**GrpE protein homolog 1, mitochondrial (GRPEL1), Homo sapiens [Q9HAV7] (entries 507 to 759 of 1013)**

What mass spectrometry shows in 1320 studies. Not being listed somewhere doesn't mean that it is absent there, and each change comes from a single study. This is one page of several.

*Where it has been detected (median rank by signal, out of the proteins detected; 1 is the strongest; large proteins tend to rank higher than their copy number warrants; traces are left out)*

  SUIT-2.028 cells | #850 of 1700 (1 study)
  IGROV1 cells | #1500 of 5200 (1 study)
  SW1463 cells | #1900 of 8600 (1 study)
  iPSC-derived neural cells | #1900 of 8300 (1 study)
  iPS cells | #1800 of 7100 (2 studies, 1200 to 2300)
  H226 cells | #1200 of 3100 (1 study)
  monocyte-derived macrophages | #1600 of 5700 (7 studies, 460 to 1800)
  KBM-7 cells | #1800 of 7500 (1 study)
  HaCaT cells | #1000 of 2500 (9 studies, middle half 840 to 1100)
  SK-BR-3 cells | #1600 of 5600 (3 studies, 840 to 2200)
  VM-Cub-1 cells | #1000 of 2400 (1 study)
  testis | #1600 of 5700 (1 study)
  lentoid bodies | #2000 of 8700 (1 study)
  IMR-90 cells | #1800 of 7500 (1 study)
  monocyte-derived mature dendritic cells | #1300 of 3900 (1 study)
  hepatic progenitor cells | #1200 of 3400 (1 study)
  RPMI-8226 cells | #1500 of 4900 (3 studies, 900 to 1700)
  bone marrow stromal stem cells | #1300 of 3700 (1 study)
  BT40 cells | #1400 of 4600 (1 study)
  esophagus | #1400 of 4600 (4 studies, 1200 to 2000)
  monocytes (Homo sapiens with Zika virus) | #1100 of 2800 (1 study)
  temporal cortex | #1500 of 4800 (2 studies, 1100 to 1900)
  iPSC-derived cardiomyocyte differentiation culture | #1400 of 4400 (1 study)
  LNCaP-abl cells | #930 of 1900 (1 study)
  colorectal tumor | #1400 of 4000 (5 studies, 1100 to 1600)
  prostate tumor xenograft | #830 of 1500 (1 study)
  HepaRG cells | #1000 of 2200 (3 studies, 800 to 1200)
  trophectoderm-like cells | #2000 of 8600 (1 study)
  vertebra | #1600 of 5700 (1 study)
  H9 embryonic stem cells | #1500 of 4600 (1 study)
  mature monocyte-derived dendritic cells (Homo sapiens with human herpesvirus 2) | #1300 of 3800 (1 study)
  U251 cells | #1600 of 5400 (3 studies, 660 to 1700)
  neural stem cells | #2000 of 8400 (2 studies, 1900 to 2000)
  C1R cells | #1000 of 2200 (1 study)
  brainstem organoids | #1200 of 3000 (1 study)
  pancreatic β-like cell spheroids | #1100 of 2400 (1 study)
  osteoblasts | #1800 of 7100 (1 study)
  naive T cells | #1600 of 5400 (1 study)
  HFFF-TERT fibroblasts (Homo sapiens with human cytomegalovirus) | #1700 of 5800 (1 study)
  sperm | #1600 of 5000 (5 studies, 1300 to 2500)
  PeTa cells | #1300 of 3700 (1 study)
  breast | #1800 of 6600 (2 studies, 1400 to 2200)
  MRC-5 cells | #1500 of 4700 (2 studies, 1100 to 2000)
  iPSC-derived podocytes | #1300 of 3400 (1 study)
  SK-HEP-1 cells | #1300 of 3600 (1 study)
  breast tumor | #1500 of 4400 (6 studies, 530 to 2100)
  pericytes | #1800 of 6500 (1 study)
  B cells | #1600 of 4900 (2 studies, 1100 to 2000)
  2102Ep cells | #1300 of 3200 (1 study)
  foreskin fibroblasts | #1600 of 5100 (2 studies, 1400 to 1800)
  RS4;11 cells | #1700 of 5800 (1 study)
  cerebral organoids | #1700 of 5700 (8 studies, middle half 1400 to 1800)
  cancer-associated fibroblasts | #1900 of 6700 (2 studies, 1500 to 2200)
  intestinal epithelial cell monolayers | #1700 of 5500 (1 study)
  anterior lens capsule | #1700 of 5500 (1 study)
  SCC13 cells | #1500 of 4400 (1 study)
  brainstem | #1400 of 4000 (1 study)
  peripheral blood mononuclear cells | #1800 of 6100 (4 studies, 1500 to 2200)
  lung microvascular endothelial cells | #1600 of 4600 (1 study)
  motor cortex | #1300 of 3000 (1 study)
  ARPE-19 cells | #1900 of 6600 (2 studies, 1700 to 2000)
  kidney tubulointerstitium | #1900 of 6800 (1 study)
  cerebral cortex | #1700 of 5500 (5 studies, 1100 to 2000)
  HLE-B3 cells | #1600 of 4600 (1 study)
  SNU-387 cells | #1800 of 6300 (2 studies, 1700 to 2000)
  mobilized peripheral blood CD34+ cells | #2100 of 8300 (1 study)
  neutrophils | #1400 of 3800 (2 studies, 240 to 2600)
  1411H cells | #1100 of 2100 (1 study)
  iPSC-derived neuronal cells | #2000 of 7600 (1 study)
  MKN cells | #1100 of 2200 (1 study)
  cartilage chondrocytes | #1300 of 3100 (1 study)
  cerebellum | #1400 of 3800 (3 studies, 1300 to 2600)
  epidermis of skin equivalent | #1400 of 3700 (1 study)
  myoblasts (Homo sapiens with Zika virus) | #1400 of 3300 (1 study)
  skull | #1500 of 4200 (2 studies, 1400 to 1700)
  monocyte-derived mature dendritic cells (Homo sapiens with Human alphaherpesvirus 2) | #1500 of 3900 (1 study)
  KGN cells | #1500 of 4100 (3 studies, 1100 to 1900)
  nasal epithelium ALI culture (Homo sapiens with Severe acute respiratory syndrome coronavirus 2) | #1600 of 4300 (1 study)
  ReN-derived astrocytes | #1200 of 2300 (1 study)
  articular chondrocytes | #2000 of 7200 (1 study)
  AML blasts | #1700 of 5000 (1 study)
  thyroid | #1100 of 2200 (1 study)
  memory T cells | #1800 of 5500 (1 study)
  iPSC-derived midbrain dopaminergic neurons | #2000 of 6800 (2 studies, 1900 to 2100)
  iPSC-derived neurons | #2000 of 6600 (5 studies, 1100 to 2600)
  acute myeloid leukemia cells | #1600 of 4300 (1 study)
  A673 cells | #1900 of 5900 (2 studies, 1100 to 2600)
  BT12 cells | #1200 of 2400 (1 study)
  UPMM3 cells | #1400 of 3200 (1 study)
  SK-MEL-239 cells | #1700 of 4700 (1 study)
  hESC-derived organoids | #2100 of 7200 (1 study)
  dorsolateral prefrontal cortex | #1300 of 2800 (1 study)
  jejunal mucosa | #2000 of 6400 (1 study)
  UPMD2 cells | #1400 of 3200 (1 study)
  LM2 cells | #2100 of 7400 (1 study)
  colon | #1700 of 4400 (5 studies, 880 to 2000)
  skeletal muscle | #1300 of 2800 (6 studies, 870 to 3100)
  UPMM2 cells | #1400 of 3000 (1 study)
  exocrine pancreas | #1900 of 5800 (2 studies, 1500 to 2300)
  iPSC-derived dopaminergic neurons | #2400 of 8800 (1 study)
  skin | #1800 of 5000 (2 studies, 1400 to 2200)
  pancreatic duct-like organoids | #1800 of 5200 (2 studies, 1100 to 2500)
  hippocampus | #1600 of 4100 (2 studies, 1400 to 1900)
  myotubes | #1300 of 2500 (3 studies, 1100 to 2500)
  liver metastasis | #2100 of 7000 (1 study)
  nasal epithelium ALI culture | #1700 of 4300 (1 study)
  head and neck squamous cell carcinoma tumor | #2400 of 9200 (1 study)
  diffuse intrinsic pontine glioma cells | #1300 of 2600 (1 study)
  MNT-1 cells | #1900 of 5800 (2 studies, 1800 to 2100)
  meibomian gland carcinoma cells | #1600 of 3800 (1 study)
  rectal cancer | #1600 of 4000 (1 study)
  bone marrow leukemic blasts | #1200 of 2200 (1 study)
  NCH82 cells | #1300 of 2600 (1 study)
  pancreas | #1700 of 4500 (5 studies, 940 to 1800)
  pleura | #1900 of 5500 (1 study)
  lymphoblastoid cells | #1600 of 3600 (2 studies, 1500 to 1600)
  KURAMOCHI cells | #1900 of 5100 (1 study)
  myoblasts | #1300 of 2700 (2 studies, 1300 to 1400)
  cervical squamous cell carcinoma cells | #2100 of 6300 (1 study)
  monocytes | #1400 of 3000 (3 studies, 1100 to 1600)
  TEX cells | #2200 of 6800 (1 study)
  skin-derived mast cells | #1700 of 4100 (1 study)
  metastatic pancreatic ductal adenocarcinoma tumor | #2200 of 7000 (1 study)
  CHME3 cells | #1600 of 3800 (1 study)
  muscle-tendon tissue | #1500 of 3000 (1 study)
  tonsil | #1900 of 5000 (1 study)
  BT-474 cells | #2000 of 5800 (4 studies, 1100 to 2700)
  right ventricle myocardium | #1400 of 2600 (1 study)
  MO3.13 cells | #1200 of 1800 (2 studies)
  placental villi (Homo sapiens with Zika virus) | #1500 of 3200 (1 study)
  lung | #2000 of 5800 (5 studies, 860 to 2500)
  skeletal muscle fibers | #1300 of 2300 (4 studies, 1000 to 1500)
  placental villi | #1500 of 3200 (1 study)
  COR-L24 cells | #2500 of 8500 (1 study)
  synovial membrane | #2200 of 7000 (1 study)
  colon mucosa | #1700 of 3700 (4 studies, 1600 to 1900)
  mature monocyte-derived dendritic cells | #1700 of 3800 (1 study)
  ovarian tumor | #2300 of 7300 (3 studies, 1700 to 2400)
  premotor cortex | #1700 of 3700 (1 study)
  OE19 cells | #1600 of 3200 (1 study)
  peripheral blood leukocytes | #1800 of 4100 (1 study)
  induced neurons | #2300 of 6700 (4 studies, 1100 to 3100)
  olfactory neuroepithelial cells | #1500 of 2900 (1 study)
  NUGC cells | #1300 of 2200 (1 study)
  white matter | #1900 of 4700 (2 studies, 1500 to 2300)
  HFE145 cells | #1400 of 2400 (1 study)
  pelvis | #2000 of 5400 (1 study)
  substantia nigra | #2000 of 5000 (2 studies, 1700 to 2200)
  mature monocyte-derived dendritic cells (Homo sapiens with human herpesvirus 1) | #1700 of 3800 (1 study)
  Patu-T cells | #1500 of 2800 (1 study)
  A549-hACE2 cells (Homo sapiens with Severe acute respiratory syndrome coronavirus 2) | #2300 of 6700 (1 study)
  H292 cells | #1100 of 1700 (1 study)
  stratum corneum | #1700 of 3500 (1 study)
  pancreatic stellate cells | #1400 of 2600 (2 studies, 560 to 2300)
  pancreatic tumor | #2500 of 8200 (2 studies, 1400 to 3700)
  mammary xenograft tumor (Homo sapiens with Mus musculus) | #2500 of 8100 (1 study)
  NIH:OVCAR-3 cells | #2000 of 4900 (1 study)
  ileum | #1700 of 3500 (1 study)
  thymus | #1600 of 3100 (1 study)
  SW1710 cells | #1400 of 2500 (1 study)
  IMR-32 cells | #1600 of 3200 (1 study)
  Burkitt lymphoma tumor | #2000 of 4900 (1 study)
  transplanted colon organoids | #2000 of 4700 (1 study)
  NCI-H929 cells | #2700 of 8500 (1 study)
  cortical organoids | #2000 of 4900 (4 studies, 1400 to 2800)
  melanoma tumor | #1500 of 2700 (1 study)
  monocyte-derived mature dendritic cells (Homo sapiens with Human alphaherpesvirus 1) | #1800 of 3900 (1 study)
  tumor | #2300 of 6200 (1 study)
  kidney tubules | #2100 of 5000 (1 study)
  MCF7-TR cells | #1700 of 3100 (1 study)
  bone marrow mesenchymal progenitor cells | #1800 of 3500 (1 study)
  A549-hACE2 cells | #2500 of 6700 (1 study)
  cardiac fibroblasts | #1900 of 3900 (1 study)
  brain | #2000 of 4500 (4 studies, 980 to 2200)
  monocyte-derived dendritic cells | #1400 of 2100 (1 study)
  coronary artery smooth muscle cells | #1800 of 3600 (2 studies, 1800 to 1900)
  brown adipocytes | #1700 of 3100 (1 study)
  hippocampal graft (Homo sapiens with Mus musculus) | #2700 of 7600 (1 study)
  teratoma | #1800 of 3400 (1 study)
  chronic lymphocytic leukemia cells | #1900 of 3800 (3 studies, 1800 to 2700)
  RD cells (Homo sapiens with Enterovirus A71) | #1600 of 2600 (1 study)
  organotypic epidermis | #2600 of 6700 (1 study)
  soleus muscle | #2100 of 4700 (2 studies, 850 to 3400)
  MDA-MB-231-LM2 cells | #2300 of 5600 (1 study)
  pelvis bone marrow | #2300 of 5500 (1 study)
  dentate gyrus | #2200 of 4900 (1 study)
  92-1 cells | #1700 of 2900 (1 study)
  intestine | #1500 of 2200 (1 study)
  amnion | #1500 of 2100 (1 study)
  visceral adipose tissue | #1600 of 2500 (1 study)
  podocytes | #1700 of 2900 (1 study)
  ovarian carcinoma | #2200 of 4400 (1 study)
  adipose tissue mast cells | #1800 of 3000 (1 study)
  pancreatic tumor epithelium | #1800 of 3200 (1 study)
  medulloblastoma | #2900 of 7700 (2 studies, 2400 to 3400)
  sensorimotor cortex | #1900 of 3200 (1 study)
  skeletal muscle myotubes | #2000 of 3400 (2 studies, 1800 to 2100)
  CD34+ bone marrow cells | #2200 of 4100 (1 study)
  colon submucosa/wall | #1900 of 3000 (1 study)
  craniopharyngioma | #2100 of 3600 (1 study)
  OCI-Ly1 cells | #3100 of 7900 (1 study)
  pluripotent stem cell-derived neurons | #2200 of 4100 (1 study)
  WI-38 cells | #1700 of 2500 (1 study)
  skin mast cells | #1900 of 2900 (1 study)
  cardiac organoids | #2500 of 5200 (2 studies, 2400 to 2600)
  lung tumor | #2400 of 4700 (5 studies, 1800 to 4300)
  JJN-3 cells | #3200 of 8400 (1 study)
  endometrium | #2200 of 4000 (1 study)
  aortic valve | #2200 of 3800 (1 study)
  PEER cells | #2100 of 3400 (1 study)
  high-grade glioma | #2400 of 4600 (1 study)
  iPSC-derived astrocytes | #3000 of 6800 (4 studies, 420 to 3300)
  skin tumor | #2900 of 6500 (1 study)
  hematopoietic stem cells | #2100 of 3500 (1 study)
  glioblastoma tumor | #2000 of 3100 (1 study)
  medulla oblongata | #2000 of 2900 (1 study)
  HFF-1 cells (Homo sapiens with Monkeypox virus) | #2000 of 3000 (1 study)
  RERF-LC-KJ cells | #2100 of 3300 (1 study)
  LN-229 cells | #2000 of 2900 (1 study)
  CaOV3 cells | #2600 of 5000 (1 study)
  frontal cortex | #2300 of 3900 (4 studies, 2100 to 2500)
  circulating osteoprogenitor cells | #2000 of 2900 (1 study)
  olfactory mucosa | #2100 of 3300 (1 study)
  mitral valve | #2000 of 3000 (1 study)
  stem cell-derived islets | #2600 of 4700 (1 study)
  meninges | #2100 of 3100 (1 study)
  middle temporal gyrus | #2100 of 3200 (1 study)
  prostate tumor orthograft (Homo sapiens with Mus musculus) | #2100 of 3000 (1 study)
  placenta barrier model | #3200 of 7000 (1 study)
  pancreatic stroma | #2800 of 5300 (1 study)
  macrophages | #2400 of 3900 (1 study)
  kidney organoids | #2400 of 3800 (2 studies, 2300 to 2500)
  medulloblastoma tumor | #3500 of 8300 (1 study)
  HCCLM3 cells | #2900 of 5800 (1 study)
  oral squamous cell carcinoma | #2600 of 4600 (1 study)
  Tig120 fibroblasts | #2300 of 3500 (1 study)
  carotid atherosclerotic plaque | #2700 of 4400 (1 study)
  vertebra bone marrow | #3000 of 5400 (1 study)
  NCI-H292 cells | #3300 of 6000 (1 study)
  thyroid gland | #2800 of 4100 (2 studies, 2700 to 2800)
  nasal mucosa | #2700 of 4000 (1 study)
  blood neutrophils | #2900 of 4100 (5 studies, 1800 to 3500)
  bile duct | #3000 of 4600 (1 study)
  brain organoids (Homo sapiens with Oropouche virus) | #3200 of 5200 (1 study)

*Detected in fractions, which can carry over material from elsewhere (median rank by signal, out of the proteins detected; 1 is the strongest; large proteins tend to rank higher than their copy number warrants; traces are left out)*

  K562 cells, mitochondria | #93 of 3100 (1 study)
  HEK293T cells, mitochondria | #98 of 2800 (3 studies, 65 to 160)
  K562 cells, mitochondria soluble fraction | #87 of 2200 (1 study)
  HCT116 cells, mitochondria | #67 of 1000 (1 study)
  HAP1 cells, mitochondria | #120 of 2700 (1 study)
  umbilical vein endothelial cells, mitochondria (Homo sapiens with Acinetobacter baumannii) | #120 of 2600 (1 study)
  U2OS cells, mitochondria-enriched membranes | #200 of 3900 (1 study)
  liver, mitochondria | #71 of 480 (1 study)
  HEK293 cells, mitochondria | #170 of 2900 (7 studies, 31 to 390)